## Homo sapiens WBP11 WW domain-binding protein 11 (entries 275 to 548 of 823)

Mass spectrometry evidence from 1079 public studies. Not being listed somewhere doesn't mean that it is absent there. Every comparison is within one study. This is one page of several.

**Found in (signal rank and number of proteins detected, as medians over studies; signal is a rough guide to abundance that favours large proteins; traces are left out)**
* dermal fibroblasts [no. 1600 of 5800 (6 studies, 510 to 3500)]
* Mono-Mac-6 cells [no. 1600 of 6000 (1 study)]
* BT-549 cells [no. 1600 of 5900 (4 studies, 1400 to 1700)]
* pancreas [no. 1500 of 5400 (4 studies, 960 to 2800)]
* Huh1 cells [no. 1600 of 5900 (2 studies, 1500 to 1700)]
* MDA-MB-435 cells [no. 940 of 2000 (1 study)]
* LNCaP cells [no. 1600 of 6000 (7 studies, 1100 to 2800)]
* KG-1 cells [no. 1600 of 6000 (1 study)]
* Calu-3 cells [no. 1800 of 7400 (2 studies, 1500 to 2200)]
* neural stem cell spheroids [no. 1100 of 2600 (1 study)]
* hTERT RPE-1 cells [no. 1800 of 7100 (3 studies, 1400 to 2000)]
* memory T cells [no. 1600 of 5500 (1 study)]
* brain organoids (Homo sapiens with Oropouche virus) [no. 1500 of 5200 (1 study)]
* AML cells [no. 1600 of 6000 (3 studies, 1000 to 2100)]
* iPSC-derived cardioids [no. 1400 of 4600 (1 study)]
* brainstem organoids [no. 1200 of 3000 (1 study)]
* HMC3 cells [no. 1900 of 8100 (2 studies, 1500 to 2400)]
* renal proximal tubular epithelial cells [no. 1900 of 7500 (1 study)]
* LS174T cells [no. 1500 of 4700 (2 studies)]
* AML blasts [no. 1500 of 5000 (1 study)]
* Panc-1 cells [no. 1700 of 6200 (6 studies, 1300 to 3100)]
* Calu-3 cells (Homo sapiens with Severe acute respiratory syndrome coronavirus 2) [no. 1900 of 7400 (4 studies, 1300 to 2500)]
* mammary epithelial and breast cancer cell lines [no. 1400 of 4300 (1 study)]
* U-87 MG cells [no. 1900 of 7400 (3 studies, 1200 to 2000)]
* SUM159PT cells [no. 1600 of 5600 (6 studies, 640 to 3000)]
* MCF-7 cells [no. 1500 of 5000 (27 studies, middle half 1300 to 1800)]
* PSN1 cells [no. 2000 of 8900 (1 study)]
* intrahepatic cholangiocarcinoma cell lines [no. 1100 of 2700 (1 study)]
* pancreatic cancer cell lines [no. 1300 of 3500 (1 study)]
* IMR-32 cells [no. 1200 of 3200 (1 study)]
* urothelial tumor cells [no. 1300 of 3700 (1 study)]
* RMG-1 cells [no. 1100 of 2500 (1 study)]
* renal proximal tubular epithelial cells (Homo sapiens with BK polyomavirus) [no. 1900 of 7500 (1 study)]
* H1299 cells [no. 1900 of 7300 (3 studies, 1500 to 2300)]
* HK-2 cells [no. 1500 of 4600 (2 studies, 1100 to 1900)]
* glioma stem cells [no. 1800 of 7000 (3 studies, 1700 to 2800)]
* THP-1 cells [no. 1600 of 5500 (14 studies, middle half 1400 to 1900)]
* iPSC-derived dopaminergic neurons [no. 2100 of 8800 (1 study)]
* HFFF-TERT fibroblasts (Homo sapiens with Vaccinia virus) [no. 1800 of 6900 (2 studies, 1400 to 2200)]
* cultured breast cell line [no. 1800 of 6900 (1 study)]
* pericytes [no. 1800 of 6500 (1 study)]
* GP2d cells [no. 1700 of 6200 (1 study)]
* KCNR cells [no. 2100 of 8700 (1 study)]
* MEG-01 cells [no. 1900 of 7300 (2 studies, 1800 to 2000)]
* HFFF-TERT fibroblasts [no. 1800 of 6900 (2 studies, 1400 to 2300)]
* H1688 cells [no. 1000 of 2200 (1 study)]
* SKM-1 cells [no. 1700 of 6000 (1 study)]
* HPB-ALL cells [no. 1300 of 3200 (1 study)]
* luminal progenitor cells [no. 1700 of 5800 (1 study)]
* MRC-5 cells (Homo sapiens with Simian adenovirus Y25 with Severe acute respiratory syndrome coronavirus 2) [no. 1700 of 5900 (1 study)]
* iPSC-derived astrocytes (Homo sapiens with JC polyomavirus) [no. 2000 of 7600 (1 study)]
* RERF-LC-KJ cells [no. 1300 of 3300 (1 study)]
* BE(2)-C cells [no. 1700 of 5400 (2 studies, 1400 to 2000)]
* iPSC-derived cardiac cells [no. 1900 of 6800 (1 study)]
* SW48 cells [no. 1300 of 3400 (1 study)]
* BT-474 cells [no. 1800 of 5800 (4 studies, 1300 to 3200)]
* regulatory T cells [no. 1300 of 3100 (1 study)]
* glioblastoma cells [no. 1800 of 6400 (5 studies, 1300 to 2800)]
* peripheral blood leukemia cells [no. 1700 of 5600 (3 studies, 1500 to 1800)]
* AC16 cells [no. 1900 of 6500 (2 studies, 1700 to 2000)]
* MDA-MB-231 cells [no. 1600 of 4700 (33 studies, middle half 1200 to 1900)]
* Ramos cells [no. 1600 of 4500 (5 studies, 1400 to 1700)]
* melanoma tumor [no. 1200 of 2700 (1 study)]
* H1792 cells [no. 1300 of 2900 (1 study)]
* MCF7 and T47D cells [no. 2000 of 7400 (1 study)]
* chronic lymphocytic leukemia cells [no. 1400 of 3800 (3 studies, 1400 to 2000)]
* HCT116 cells [no. 1800 of 5700 (29 studies, middle half 1500 to 2100)]
* testis [no. 1800 of 5700 (1 study)]
* hCMEC/D3 cells [no. 1700 of 5500 (2 studies, 1500 to 1900)]
* NCI-H2030 cells [no. 1800 of 5600 (2 studies, 1400 to 2100)]
* MCF10A cells [no. 1900 of 6300 (7 studies, 1400 to 3600)]
* mobilized peripheral blood CD34+ cells [no. 2100 of 8300 (1 study)]
* OVCAR-8 cells [no. 1900 of 6300 (2 studies, 1200 to 2600)]
* iPSC-derived endothelial cells [no. 1900 of 6700 (1 study)]
* HPAC cells [no. 1500 of 4300 (2 studies, 1200 to 1800)]
* HEK293A cells [no. 1600 of 4400 (1 study)]
* ACHN cells [no. 1400 of 3400 (1 study)]
* MO3.13 cells [no. 980 of 1700 (1 study)]
* AsPC-1 cells [no. 1700 of 5300 (2 studies)]
* SK-N-SH cells (Homo sapiens with Severe acute respiratory syndrome coronavirus 2) [no. 1600 of 4600 (1 study)]
* A-498 cells [no. 1700 of 5300 (2 studies, 1700 to 1800)]
* MAST109 cells [no. 2200 of 8700 (1 study)]
* Caki-1 cells [no. 1400 of 3400 (1 study)]
* LOUCY cells [no. 1500 of 3600 (1 study)]
* CCRF-CEM cells [no. 1500 of 3600 (1 study)]
* intermediate monocytes [no. 1500 of 4100 (1 study)]
* bone marrow plasma cells [no. 1700 of 4900 (2 studies, 1300 to 2100)]
* Mast97 cells [no. 2300 of 8700 (1 study)]
* A549 cells (Homo sapiens with Severe acute respiratory syndrome coronavirus 2) [no. 1500 of 4100 (4 studies, 1200 to 1600)]
* GAMG cells [no. 2000 of 7000 (2 studies, 1700 to 2300)]
* OE33 cells [no. 1600 of 4600 (2 studies, 1300 to 2000)]
* PC-3 cells [no. 1900 of 6400 (9 studies, middle half 1400 to 2200)]
* MKN cells [no. 1100 of 2200 (1 study)]
* HUVEC-CS cells [no. 1900 of 5900 (1 study)]
* iPSC-derived neurons [no. 2000 of 6800 (6 studies, 1200 to 3000)]
* KARPAS-45 cells [no. 1400 of 3400 (1 study)]
* melanoma [no. 2100 of 7300 (3 studies, 1300 to 2400)]
* liver sinusoidal endothelial cells [no. 2000 of 6800 (1 study)]
* CD3+ T cells [no. 1400 of 3100 (1 study)]
* CD8+ CAR-T cells [no. 2000 of 6400 (1 study)]
* brain endothelial cells [no. 2300 of 8500 (1 study)]
* pancreatic tumor [no. 2200 of 8200 (2 studies, 2000 to 2400)]
* kidney endothelial cells [no. 2300 of 8500 (1 study)]
* SW1463 cells [no. 2300 of 8600 (1 study)]
* SCC13 cells [no. 1600 of 4400 (1 study)]
* DLD-1 cells [no. 1500 of 3800 (9 studies, middle half 1400 to 1600)]
* pluripotent stem cell-derived neurons [no. 1600 of 4100 (1 study)]
* kidney tubular epithelial cells [no. 2400 of 9200 (1 study)]
* leukemic stem/progenitor cells [no. 2200 of 7800 (1 study)]
* ACH-3P cells [no. 1300 of 2600 (1 study)]
* conventional CD4+ T cells [no. 1400 of 3000 (1 study)]
* iPSC-derived astrocytes [no. 2100 of 6800 (4 studies, 1800 to 3300)]
* WM-266-4 cells [no. 1200 of 2500 (1 study)]
* astrocytes (Homo sapiens with Severe acute respiratory syndrome coronavirus 2) [no. 1900 of 5600 (1 study)]
* THP-1 macrophages [no. 1900 of 5500 (7 studies, 530 to 2700)]
* SNU-387 cells [no. 2000 of 6300 (2 studies, 1900 to 2100)]
* SKOV3-IP1 cells [no. 2000 of 6300 (1 study)]
* cerebral organoids [no. 2000 of 6100 (7 studies, 920 to 2200)]
* MRC-5 cells [no. 1700 of 4700 (2 studies, 1700 to 1800)]
* HSB-2 cells [no. 1500 of 3300 (1 study)]
* 3D bone model [no. 1500 of 3300 (1 study)]
* Expi293F cells [no. 1500 of 3400 (1 study)]
* T47D cells [no. 1800 of 5200 (6 studies, 1400 to 3800)]
* H1975 cells [no. 1400 of 3000 (1 study)]
* retinal pigment epithelium [no. 2200 of 7100 (1 study)]
* acute myeloid leukemia cells [no. 1700 of 4300 (1 study)]
* iPSC-derived cortical neurons [no. 1900 of 5500 (2 studies, 1800 to 2000)]
* iPSC-derived retinal pigment epithelium [no. 2200 of 7600 (1 study)]
* colorectal cancer organoids [no. 2000 of 6200 (3 studies, 1200 to 2900)]
* ECRF24 cells [no. 1500 of 3300 (1 study)]
* articular chondrocytes [no. 2200 of 7200 (1 study)]
* ES-2 cells [no. 1800 of 4800 (1 study)]
* coronary artery smooth muscle cells [no. 1700 of 4000 (1 study)]
* SK-N-SH cells [no. 1500 of 3300 (1 study)]
* HepG2 cells [no. 2100 of 6200 (19 studies, middle half 1600 to 2600)]
* HMy2.C1R cells [no. 2300 of 7700 (1 study)]
* mesangial cells [no. 2200 of 6800 (1 study)]
* iPSC-derived cardiomyocyte differentiation culture [no. 1700 of 4400 (1 study)]
* ALL-SIL cells [no. 1500 of 3300 (1 study)]
* T cells [no. 1700 of 4400 (5 studies, 1000 to 1900)]
* kidney tubules [no. 1900 of 5000 (1 study)]
* midbrain organoids [no. 1700 of 4400 (2 studies, 1500 to 2000)]
* VL-17A cells [no. 2100 of 6100 (1 study)]
* HUVEC [no. 2100 of 6500 (5 studies, 1600 to 2900)]
* lung endothelial cells [no. 2400 of 8500 (1 study)]
* coronary artery endothelial cells [no. 1800 of 4700 (3 studies, 1400 to 2300)]
* CHME3 cells [no. 1600 of 3800 (1 study)]
* SUIT-2 cells [no. 1300 of 2500 (1 study)]
* RH36 cells [no. 1700 of 4300 (1 study)]
* LN-229 cells [no. 1400 of 2900 (1 study)]
* SK-OV-3 cells [no. 1700 of 3900 (5 studies, 440 to 3000)]
* peripheral blood leukocytes [no. 1700 of 4100 (1 study)]
* JeKo-1 cells [no. 2000 of 5500 (1 study)]
* EGI-1 cells [no. 2000 of 5800 (1 study)]
* liver endothelial cells [no. 2500 of 8400 (1 study)]
* epidermis [no. 1300 of 2400 (2 studies, 1000 to 1600)]
* colorectal adenoma [no. 1900 of 5200 (2 studies, 1800 to 2100)]
* PEER cells [no. 1600 of 3400 (1 study)]
* PL45 cells [no. 1300 of 2500 (1 study)]
* C1R cells [no. 1300 of 2200 (1 study)]
* A549 cells (Homo sapiens with Influenza B virus) [no. 2000 of 5300 (1 study)]
* HPDE cells [no. 1400 of 2500 (1 study)]
* HBEC3-KT cells [no. 1800 of 4600 (1 study)]
* choroid plexus organoids [no. 2200 of 6300 (1 study)]
* kidney tubulointerstitium [no. 2300 of 6800 (1 study)]
* monocytes [no. 1600 of 3400 (2 studies)]
* astrocytes (Homo sapiens with Human immunodeficiency virus 1 with Severe acute respiratory syndrome coronavirus 2) [no. 2000 of 5600 (1 study)]
* H1944 cells [no. 1400 of 2700 (1 study)]
* SK-N-SH cells (Homo sapiens with West Nile virus) [no. 1600 of 3200 (1 study)]
* CuFi-5 cells [no. 1700 of 3700 (1 study)]
* NCI-H838 cells [no. 1600 of 3100 (1 study)]
* CD8+ T cell clones [no. 1500 of 2800 (1 study)]
* lung tumor [no. 2200 of 6600 (3 studies, 2200 to 4600)]
* HFFF-TERT fibroblasts (Homo sapiens with Human betaherpesvirus 5) [no. 2300 of 7000 (2 studies, 1600 to 3100)]
* CD34+ bone marrow cells [no. 1800 of 4100 (1 study)]
* LM3 cells [no. 2000 of 5300 (1 study)]
* MOLT-16 cells [no. 1600 of 3400 (1 study)]
* umbilical vein endothelial cells [no. 2100 of 5600 (4 studies, 1800 to 2300)]
* lung microvascular endothelial cells [no. 1900 of 4600 (1 study)]
* IGROV1 cells [no. 2000 of 5200 (1 study)]
* iPS cells [no. 1600 of 3400 (5 studies, 1100 to 1800)]
* skull [no. 2000 of 5100 (1 study)]
* ovarian carcinoma [no. 1900 of 4400 (1 study)]
* RPTEC/TERT1 cells [no. 1600 of 3300 (2 studies, 1400 to 1800)]
* SiHa cells (Homo sapiens with Human papillomavirus type 16) [no. 1800 of 3900 (1 study)]
* HSMM-C3 cells [no. 1800 of 4100 (1 study)]
* HFF-1 cells (Homo sapiens with Human betaherpesvirus 5) [no. 2000 of 5100 (1 study)]
* P12-ICHIKAWA cells [no. 1600 of 3300 (1 study)]
* ChiPS4 cells [no. 1800 of 3900 (1 study)]
* neutrophils [no. 1800 of 3800 (2 studies, 310 to 3200)]
* SK-N-SH cells (Homo sapiens with Japanese encephalitis virus) [no. 1600 of 3200 (1 study)]
* Caki-2 cells [no. 1600 of 3300 (1 study)]
* brain microvascular endothelial cells [no. 2000 of 4900 (5 studies, 1700 to 2500)]
* Burkitt lymphoma tumor [no. 2000 of 4900 (1 study)]
* SUP-T1 cells [no. 1500 of 2700 (2 studies)]
* Capan-2 cells [no. 1700 of 3700 (2 studies, 1200 to 2200)]
* foreskin fibroblasts [no. 2500 of 7200 (1 study)]
* iPSC-derived microglia [no. 2400 of 6700 (2 studies, 1400 to 3400)]
* HFFF2 cells (Homo sapiens with Human betaherpesvirus 5) [no. 2400 of 6800 (1 study)]
* RPE1 cells [no. 1800 of 3800 (4 studies, 1600 to 2900)]
* ARPE-19 cells [no. 2300 of 6600 (2 studies, 1900 to 2800)]
* Panc 10.05 cells [no. 2100 of 5500 (1 study)]
* prostate cancer organoids [no. 2400 of 7100 (1 study)]
* pelvis bone marrow [no. 2200 of 5500 (1 study)]
* frontal lobe [no. 1600 of 3000 (1 study)]
* cardiac endothelial cells [no. 2700 of 8400 (1 study)]
* trophectoderm stem cells [no. 1600 of 3000 (1 study)]
* DKFZ-BT40 cells [no. 2200 of 5600 (1 study)]
* enteroids [no. 2300 of 6300 (1 study)]
* naive pluripotent stem cells [no. 1900 of 4300 (1 study)]
* CD8+ T cells [no. 1500 of 2600 (1 study)]
* astrocytes [no. 1900 of 4000 (2 studies, 1400 to 2300)]
* T24 cells [no. 1600 of 3000 (3 studies, 1200 to 1800)]
* trophoblast stem cells [no. 2200 of 5200 (2 studies, 2100 to 2200)]
* A673 cells [no. 2300 of 5900 (2 studies, 2100 to 2500)]
* LN-18 cells [no. 1400 of 2300 (1 study)]
* LGG275 astrocytoma cells [no. 2200 of 5300 (1 study)]
* iPSC-derived midbrain dopaminergic neurons [no. 2500 of 6800 (2 studies, 2000 to 2900)]
* RCC4 cells [no. 2400 of 6300 (1 study)]
* blood outgrowth endothelial cells [no. 2800 of 8300 (1 study)]
* 1411H cells [no. 1400 of 2100 (1 study)]
* THP-1 cells (Homo sapiens with Semliki Forest virus) [no. 2100 of 4900 (1 study)]
* vertebra bone marrow [no. 2200 of 5400 (1 study)]
* pelvis [no. 2200 of 5400 (1 study)]
* esophagus [no. 2300 of 5800 (3 studies, 2000 to 2400)]
* tonsil [no. 2200 of 5000 (1 study)]
* synovial fibroblasts [no. 2000 of 4100 (2 studies, 610 to 3300)]
* HFF-1 cells (Homo sapiens with Monkeypox virus) [no. 1700 of 3000 (1 study)]
* dentate gyrus [no. 2100 of 4900 (1 study)]
* transplanted colon organoids [no. 2100 of 4700 (1 study)]
* A1847 cells [no. 2000 of 4400 (1 study)]
* iPSC-derived midbrain progenitor cells [no. 2500 of 6700 (1 study)]
* synovial membrane [no. 2600 of 7000 (1 study)]
* aortic endothelial cells [no. 2400 of 6100 (2 studies, 2400 to 2500)]
* NUGC cells [no. 1500 of 2200 (1 study)]
* colorectal tumor [no. 2000 of 4000 (3 studies, 2000 to 2100)]
* skull bone marrow [no. 2100 of 4300 (1 study)]
* HFF-1 cells [no. 2200 of 4700 (4 studies, 1700 to 2800)]
* aortic smooth muscle cells [no. 2300 of 5300 (1 study)]
* pheochromocytoma cells [no. 1900 of 3600 (1 study)]
* U251 cells [no. 2600 of 6600 (2 studies, 2100 to 3100)]
* induced hepatocytes [no. 2400 of 5900 (1 study)]
* bone marrow leukemic blasts [no. 1500 of 2200 (1 study)]
* HPAF-II cells [no. 2200 of 4900 (1 study)]
* H4 neuroglioma cells [no. 1900 of 3500 (1 study)]
* AGS cells [no. 2300 of 5300 (3 studies, 2300 to 2500)]
* THP-1 cells (Homo sapiens with Mycobacterium marinum) [no. 1800 of 3100 (1 study)]
* OMM2.5 cells [no. 1900 of 3400 (1 study)]
* prostate tumor orthograft (Homo sapiens with Mus musculus) [no. 1800 of 3000 (1 study)]
* NIH:OVCAR-3 cells [no. 2300 of 4900 (1 study)]
* breast tumor [no. 2300 of 4900 (3 studies, 1900 to 2500)]
* kidney cortex [no. 2600 of 6200 (1 study)]
* C3A cells [no. 1900 of 3400 (1 study)]
* exocrine pancreas [no. 2500 of 5800 (2 studies, 2200 to 2700)]
* olfactory neuroepithelial cells [no. 1800 of 2900 (1 study)]
* colon goblet cells [no. 2700 of 6800 (1 study)]
* head and neck squamous cell carcinoma tumor [no. 3100 of 9200 (1 study)]
* dermal lymphatic endothelial cells [no. 2200 of 4600 (1 study)]
* HFFF2 cells [no. 2700 of 6700 (1 study)]
* colon [no. 2200 of 4600 (4 studies, 1900 to 2900)]
* H226 cells [no. 1900 of 3100 (1 study)]
* myotubes [no. 2300 of 4800 (1 study)]
* SK-HEP-1 cells [no. 2000 of 3600 (1 study)]
* DKFZ-BT66 cells [no. 2500 of 5700 (1 study)]
* teratoma [no. 2000 of 3400 (1 study)]
* BT40 cells [no. 2300 of 4600 (1 study)]
* CaOV3 cells [no. 2400 of 5000 (1 study)]
* intestinal epithelial cell monolayers [no. 2500 of 5500 (1 study)]
* Huh-7 Lunet cells [no. 1800 of 2700 (1 study)]
* granulosa cells [no. 2400 of 5200 (2 studies, 1900 to 3000)]
* cerebellum [no. 2100 of 3700 (1 study)]
* SQ20B cells [no. 1900 of 3200 (1 study)]
* monocyte-derived macrophages [no. 2600 of 5700 (5 studies, 1600 to 3000)]
* OVSAHO cells [no. 2400 of 5000 (1 study)]